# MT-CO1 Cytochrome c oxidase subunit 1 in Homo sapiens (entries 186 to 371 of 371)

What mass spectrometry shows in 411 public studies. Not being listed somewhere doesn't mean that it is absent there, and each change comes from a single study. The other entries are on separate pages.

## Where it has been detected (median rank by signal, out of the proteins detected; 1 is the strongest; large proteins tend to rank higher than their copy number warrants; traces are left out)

PLB-985 cells  #2900 of 5900 (1 study)
ML-2 cells  #2900 of 5800 (1 study)
LS174T cells  #3000 of 6000 (1 study)
293T cells  #3400 of 7600 (1 study)
bronchial epithelial cells (Homo sapiens with Severe acute respiratory syndrome-related coronavirus)  #2900 of 5400 (1 study)
U-87 MG cells  #3300 of 7400 (1 study)
diffuse intrinsic pontine glioma cells  #2300 of 3300 (1 study)
293T cells (Homo sapiens with Severe acute respiratory syndrome coronavirus 2)  #3400 of 7600 (1 study)
medulloblastoma  #3600 of 8200 (1 study)
KG-1 cells  #3100 of 6000 (1 study)
iPSC-derived myoblasts  #3000 of 5700 (1 study)
medulloblastoma tumor  #3600 of 8300 (1 study)
MM1 cells  #3100 of 5900 (3 studies, 1400 to 4600)
monocyte-derived macrophages  #3000 of 5700 (3 studies, 2000 to 3300)
head and neck squamous cell carcinoma tumor  #3900 of 9200 (1 study)
bronchial epithelial cells  #3000 of 5500 (1 study)
SK-N-BE(2) cells (Homo sapiens with Human alphaherpesvirus 3)  #3000 of 5600 (1 study)
OVCAR-8 cells  #3200 of 6000 (1 study)
endothelial colony forming cells  #3700 of 8300 (1 study)
HT-1080 cells  #3300 of 6400 (2 studies, 1600 to 5000)
bronchial epithelial cells (Homo sapiens with Severe acute respiratory syndrome coronavirus 2)  #3000 of 5400 (1 study)
WaGa cells (Homo sapiens with Merkel cell polyomavirus)  #2600 of 4000 (1 study)
skin organoid epidermis  #3500 of 7100 (1 study)
RKO cells  #3500 of 6700 (2 studies, 3400 to 3500)
GP2d cells  #3400 of 6200 (1 study)
MCF7 cells  #3700 of 7500 (10 studies, middle half 3100 to 4300)
iPSC-derived dopaminergic neurons  #4000 of 8800 (1 study)
colon  #3200 of 5600 (2 studies, 2000 to 4400)
OVCAR-3 cells  #4000 of 8700 (2 studies, 3300 to 4700)
SK-N-BE(2) cells  #3200 of 5600 (1 study)
thoracic aorta  #3500 of 6800 (1 study)
ME-1 cells  #3300 of 5800 (1 study)
mobilized peripheral blood CD34+ cells  #3900 of 8300 (1 study)
SET-2 cells  #3300 of 5900 (1 study)
A2780 cells  #3400 of 6300 (2 studies, 1600 to 5200)
pericytes (Homo sapiens with Human immunodeficiency virus 1 with Severe acute respiratory syndrome coronavirus 2)  #3500 of 6500 (1 study)
A549 cells (Homo sapiens with Influenza B virus)  #3200 of 5300 (1 study)
LS1034 cells  #3900 of 7900 (1 study)
A375 cells  #3300 of 5800 (5 studies, 1900 to 5900)
DLD-1 cells  #4200 of 8900 (3 studies, 4000 to 4400)
OCI-AML5 cells  #3400 of 5900 (1 study)
MDA-MB-231 cells  #3300 of 5500 (6 studies, 570 to 4400)
Kasumi-1 cells  #3400 of 5900 (1 study)
Caco-2 cells  #3000 of 4500 (1 study)
leukemic stem/progenitor cells  #3900 of 7800 (1 study)
U-937 cells  #3400 of 5800 (1 study)
cerebral cortex  #3400 of 5600 (3 studies, 3200 to 4700)
SKM-1 cells  #3500 of 6000 (1 study)
lung microvascular endothelial cells  #3100 of 4600 (1 study)
SaOS-2 cells  #3800 of 7000 (1 study)
Jurkat cells  #4000 of 7600 (4 studies, 2800 to 4800)
pericytes (Homo sapiens with Severe acute respiratory syndrome coronavirus 2)  #3700 of 6500 (1 study)
UT-7 cells  #3600 of 5900 (1 study)
A375R cells  #3500 of 5600 (1 study)
NCI-H2030 cells  #3800 of 6500 (2 studies, 2200 to 5300)
white matter  #3900 of 6900 (1 study)
bladder cancer cell lines  #3300 of 4900 (1 study)
CD4+ T cells  #4300 of 7700 (2 studies, 3400 to 5200)
GAMG cells  #4100 of 7000 (2 studies, 3900 to 4200)
LGG275 astrocytoma cells  #3600 of 5300 (1 study)
A549 cells (Homo sapiens with Human adenovirus C serotype 5)  #3700 of 5600 (1 study)
SIG-M5 cells  #3800 of 5800 (1 study)
A673 cells  #4000 of 6300 (1 study)
fibroblasts  #4300 of 7600 (1 study)
K562 cells  #4300 of 7300 (6 studies, 2800 to 5300)
OCI-AML2 cells  #4000 of 6100 (1 study)
D283 Med cells  #5100 of 9600 (1 study)
breast tumor  #4300 of 6700 (1 study)
placenta barrier model  #4600 of 7000 (1 study)
TIG-3 cells  #4500 of 6700 (1 study)
proximal tubular epithelial cells  #4400 of 6400 (1 study)
SW1463 cells  #5100 of 8600 (1 study)
HEK293 Flp-In cells  #5200 of 8400 (1 study)
NALM-6 cells  #5200 of 8100 (1 study)
A431 cells  #5200 of 7900 (3 studies, 2700 to 5300)
NCI-H1975 cells  #5200 of 7900 (1 study)
OV81.2 cells  #5000 of 7200 (1 study)
induced neurons  #5200 of 7600 (1 study)
BLM cells  #5300 of 7700 (1 study)
SK-MEL-2 cells  #5400 of 8000 (1 study)

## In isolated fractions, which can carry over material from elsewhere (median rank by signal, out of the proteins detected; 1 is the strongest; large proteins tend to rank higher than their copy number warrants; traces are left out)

HCT116 cells, mitochondria  #150 of 2700 (1 study)
retina, RIPA buffer extract  #320 of 4600 (1 study)
SH-SY5Y cells, cell surface  #230 of 2300 (1 study)
dermal fibroblasts, extracellular matrix  #180 of 1400 (1 study)
skeletal muscle, mitochondria-enriched fraction  #190 of 1100 (1 study)
Jurkat cells, SMA-resistant membranes  #230 of 1500 (1 study)
brain white matter, myelin  #420 of 4600 (1 study)
HEK293T cells, mitochondria  #350 of 2900 (1 study)
substantia nigra, synaptosomes  #210 of 1100 (1 study)
K562 cells, SMA-resistant membranes  #190 of 710 (1 study)
lung adenocarcinoma cell lines, membranes  #360 of 2200 (1 study)
SK-BR-3 cells, membranes  #460 of 2500 (1 study)
cerebral cortex, sarkosyl-insoluble fraction  #400 of 1800 (1 study)
Caco-2 cells, membranes  #480 of 2600 (1 study)
induced pluripotent stem cells, mitochondria-enriched membranes  #580 of 3300 (1 study)
SK-N-AS cells, plasma membrane  #670 of 4400 (1 study)
middle frontal gyrus, membranes  #470 of 1700 (1 study)
PNT2 cells, membranes  #660 of 3000 (1 study)
HEK293 cells, mitochondria  #720 of 3400 (3 studies, 300 to 930)
K562 cells, mitochondria insoluble fraction  #680 of 2700 (1 study)
U2OS cells, mitochondrial membranes  #800 of 3600 (1 study)
HCT116 cells, membranes  #900 of 3800 (1 study)
angular gyrus, Sarkosyl-soluble fraction  #950 of 4000 (1 study)
P493-6 cells, membranes  #800 of 2700 (1 study)
neuroblastoma xenograft, plasma membrane  #1000 of 4500 (1 study)
U2OS cells, mitochondria-enriched membranes  #1100 of 3900 (1 study)
IMR-90 cells, soluble fraction  #1800 of 7100 (1 study)

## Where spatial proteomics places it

mitochondrion  NCI-H1568 cells, NCI-H1975 cells, NCI-H2009 cells, NCI-H727 cells, liver, SGBS adipocytes
mitochondrial membrane  HCC827 cells, MCF7 cells, NCI-H322 cells, U251 cells

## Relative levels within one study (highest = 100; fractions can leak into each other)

MCF7 cells 100, LCC2 cells 88, SK-BR-3 cells 76, HCC1569 cells 69, down to HCC70 cells 37
hepatocytes 100, Kupffer cells 23, hepatic stellate cells 19, liver sinusoidal endothelial cells 17
SD-1 cells 100, MOLM-13 cells 94, HL-60 cells 87, KG-1a cells 58, down to RS4;11 cells 24
Kasumi-10 cells 100, CCRF-HSB-2 cells 83, MHH-CALL-4 cells 70, MOLT-13 cells 66, down to COG-LL-402h cells 7
fractions of MDA-MB-231 cells: large extracellular vesicles 100, motile vesicles 40, blebbisomes 19

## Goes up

riboflavin-deficient vs 1 µM riboflavin medium, 96 h [human A375 melanoma cells]: 1.8x (n=5)
osteogenic induction for 14 days vs growth medium (day 0), control shRNA cells [human ASC/TERT1 adipose-derived mesenchymal stem cells carrying a control shRNA vector]: 7.3x (n=3)
adipogenic differentiation (14 days) vs undifferentiated [human bone marrow-derived mesenchymal stromal cells expanded in culture]: 2.1x (n=5)
TWS119 (7 µmol/L) vs DMSO [chronically stimulated human primary CD8+ T cells expanded in culture]: 2.4x (n=3)
cortical organoids (BrainPhys medium) vs undifferentiated iPSCs [10-week cortical organoids differentiated from human induced pluripotent stem cells vs human induced pluripotent stem cells (UCLiOO017-A-1 line)]: quantified only in BrainPhys organoid (n=3)
rosiglitazone vs solvent control [adipocytes differentiated in culture from stromal vascular fraction cells of human subcutaneous adipose tissue]: 3x (n=7)
YRDC knockdown vs control knockdown, both in high threonine medium [human GSC456 glioblastoma stem cells]: 1.6x (n=4)
NDUFAF4 knockout vs wild type [human HEK293T cells]: 1.6x (n=3)
NDUFS2 knockout vs wild type [human HEK293T cells]: 1.6x (n=3)
TIMMDC1 knockout vs wild type [human HEK293T cells]: 1.6x (n=3)
abasic-modified miR-34a vs negative control siRNA [human HEK293T cells]: 1.9x (n=5)
10 µM DUBTAC A1 (48 h) vs DMSO [human Huh7 cells]: 1.7x (n=3)
replicative senescent vs proliferative [NP-40-insoluble fraction of human IMR90 lung fibroblasts]: 1.7x (n=4)
replicative senescent vs proliferative, both ATP-supplemented [NP-40-insoluble fraction of human IMR90 lung fibroblasts]: 1.7x (n=4)
day 7 of neuronal induction vs undifferentiated iPSCs [human iPSC-derived cells carrying doxycycline-inducible NGN2, cultured feeder-free]: 1.8x (n=3)
day 14 of neuronal induction vs undifferentiated iPSCs [human iPSC-derived cells carrying doxycycline-inducible NGN2, cultured feeder-free]: 2.1x (n=3)
day 60 vs day 5 of maturation, wild type [human iPSC-derived cardiomyocytes]: 4.9x (n=3)
day 60 vs day 5 of maturation, cTnC D65A mutant [human iPSC-derived cardiomyocytes]: 9.1x (n=3)
day 17 of differentiation vs day 0 [human induced pluripotent stem cells differentiated into keratinocytes in culture]: 1.5x (n=5)
day 7 of neuronal differentiation vs undifferentiated iPSCs [human KOLF2.1J iPSCs differentiated into neurons in culture]: 2.5x (n=5)
day 10 of neuronal differentiation vs undifferentiated iPSCs [human KOLF2.1J iPSCs differentiated into neurons in culture]: 1.9x (n=5)
day 14 of neuronal differentiation vs undifferentiated iPSCs [human KOLF2.1J iPSCs differentiated into neurons in culture]: 2x (n=5)
day 21 of neuronal differentiation vs undifferentiated iPSCs [human KOLF2.1J iPSCs differentiated into neurons in culture]: 2.5x (n=5)
day 28 of neuronal differentiation vs undifferentiated iPSCs [human KOLF2.1J iPSCs differentiated into neurons in culture]: 1.9x (n=5)
basal-out suspension culture vs Matrigel culture, both in differentiation medium for 6 days [human jejunal enteroids derived from adult stem cells]: 6.4x (n=4)
apical-out suspension culture vs Matrigel culture, both in differentiation medium for 6 days [human jejunal enteroids derived from adult stem cells]: 4x (n=4)
hypoxia (1% O2) vs normoxia [mitochondria isolated from human MCF-7 cells]: 3.2x
100 nM crenolanib vs DMSO control [human MOLM-14 acute myeloid leukemia cells]: 1.4x (n=3)
crenolanib plus HPI-1 combination vs DMSO control [human MOLM-14 acute myeloid leukemia cells]: 1.4x (n=3)
RMC-7977 (168 h) vs DMSO [human PANC-1 pancreatic cancer cells]: quantified only in RASi 168 h (n=3)
long-term endurance training vs untrained, in women [vastus lateralis skeletal muscle of adult women]: 1.6x (n=8)
FB23-2 (8 µM, 24 h) vs DMSO [patient-derived SU-DIPGXIII diffuse midline glioma cells]: 2.5x (n=3)
PMA-differentiated M0 macrophages vs undifferentiated THP-1 monocytes [PMA-differentiated human THP-1 macrophages vs human THP-1 cells]: 3.3x (n=3)

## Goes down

LPS (24 h) vs untreated [differentiated polarized monolayers of human ARPE-19 cells]: 1.5x (n=3)
colorectal cancer tumor vs adjacent normal tissue [colon tissue from colorectal cancer patients]: 1.7x (n=45)
20 µM berberine vs DMSO control [human HCT116 colon cancer cells]: quantified only in control (n=3, technical repeats)
KRAS G12D vs wild-type KRAS expression [human HEK293 Flp-In T-REx cells with tetracycline-induced KRAS-APEX2 fusion]: 1.6x (n=3)
SDHA knockout vs control [human HEK293 cells]: 3.2x (n=3)
chronic heat stress 39 °C for 4 days vs 37 °C, Hsp90α knockout [human HEK293T cells]: 1.5x (n=3)
25 µM mitragynine (24 h) vs DMSO vehicle [human HT-29 colorectal adenocarcinoma cells]: 8.2x (n=5)
dengue virus 2 infection vs mock, in empty-vector control cells [human Huh7.5 hepatoma cells transduced with lentivirus]: 2.4x (n=5)
hydrogen peroxide (2 h, lysed 24 h later) vs untreated [proliferative early-passage human IMR90 lung fibroblasts]: 1.7x (n=3)
chromophobe renal cell carcinoma tumour vs adjacent healthy kidney tissue [adjacent non-tumour kidney tissue from patients with chromophobe renal cell carcinoma]: 2.2x (n=10)
day 34 vs day 22 of differentiation [kidney organoids differentiated from human induced pluripotent stem cells]: 2.2x (n=3)
hepatocellular carcinoma tumor vs adjacent non-tumor tissue [liver tissue from patients with hepatocellular carcinoma]: 2x (n=124)
hepatocellular carcinoma tumor vs matched adjacent non-tumor tissue [liver tissue of hepatocellular carcinoma patients]: 2.3x (n=8)
CL1-5 cell line vs CL1-0 cell line [membrane proteins from human lung adenocarcinoma cell lines]: 2.6x (n=3)
FGF2 (24 h) vs control [human MCF-7 breast cancer cells]: 1.8x (n=3)
PMA vs untreated [human MO3.13 oligodendroglial cell line]: 1.6x (n=3)
10 µM TBBPS vs DMSO (8 days) [in vitro differentiated human SGBS adipocytes]: 1.8x (n=4)
DOT1L inhibitor plus EZH2 inhibitor vs DMSO [human SU-DHL-6 diffuse large B cell lymphoma cells]: 1.6x (n=4)
temozolomide for 21 days vs untreated [human U251 glioblastoma cells under continuous temozolomide treatment]: 2.5x (n=5)
reconditioning with whole blood vs decellularized [tissue-engineered human veins]: 1.8x (n=15)

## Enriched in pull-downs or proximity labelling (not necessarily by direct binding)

COX4-Flag pull-down vs COA7 knockout control [anti-FLAG pull-downs from human cultured cells]: quantified only in COX4-Flag bait (n=3)
ATP5A pull-down vs mitochondrial-targeted control, empty vector, DMSO [streptavidin pull-downs of mitochondrial fractions from human cultured cells expressing TurboID (BF) fusions]: quantified only in ATP5A empty DMSO (n=3)
x-alk-IAA probe with UV vs DMSO vehicle [neutravidin pull-downs of clicked probe-labeled proteins from human epithelial cancer cells]: quantified only in x-alk-IAA UV (n=4)
COX4-FLAG pull-down vs untagged control [anti-FLAG pull-downs from human HEK293 cells]: quantified only in COX4-FLAG WT (n=3)
FAM134C homodimer pull-down vs Venus fragments alone [anti-GFP pull-downs from human HEK293T cells transiently expressing split-Venus fragments]: quantified only in FAM134C homodimer (n=3)
673A-Ald probe pull-down vs DMSO no-probe control [streptavidin pull-downs from human cells with doxycycline-induced NRAS Q61R expression after 14 days of senescence induction]: quantified only in 673A-Ald probe (n=4)

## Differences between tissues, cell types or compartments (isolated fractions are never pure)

density fraction 7 (mitochondria-enriched EVs) vs fraction 4 (endo-lysosomal-enriched EVs) [extracellular vesicles isolated by density gradient from postmortem brain tissue of individuals with Alzheimer's disease]: 7.5x higher (n=8)
membrane/organelle fraction vs cytosol, resting cells [Homo sapiens CD4+ T cells]: 9.8x higher (n=3)
isolated cerebral vessels vs bulk cortical tissue [cortical brain tissue of healthy adult humans]: 3.6x higher (n=4)
embryonic stem cells vs foreskin fibroblasts [Homo sapiens]: quantified only in Fibroblasts (n=3)
hepatic stellate cells vs hepatocytes [Homo sapiens]: 5x lower (n=3)
30,000 g pellet vs 10,000 g pellet [extracellular vesicles from conditioned medium of human Jurkat cells]: 2.7x lower (n=3)
100,000 g pellet vs 10,000 g pellet [extracellular vesicles from conditioned medium of human Jurkat cells]: 6.8x lower (n=3)
KURAMOCHI vs NIHOVCAR3 cells [Homo sapiens]: 1.7x higher (n=6)
liver sinusoidal endothelial cells vs hepatocytes [Homo sapiens]: 5.7x lower (n=3)
MoVes vs small EVs [extracellular vesicles from human MDA-MB-231 breast cancer cells]: quantified only in MoVes (n=3)
nucleus vs whole cell input [human neural stem cells]: 1.8x lower (n=4)
ductal organoids vs exocrine tissue [Homo sapiens]: quantified only in Ductal organoids (n=2)
type II vs type I fibers, before training [Homo sapiens skeletal muscle]: 1.7x lower (n=12)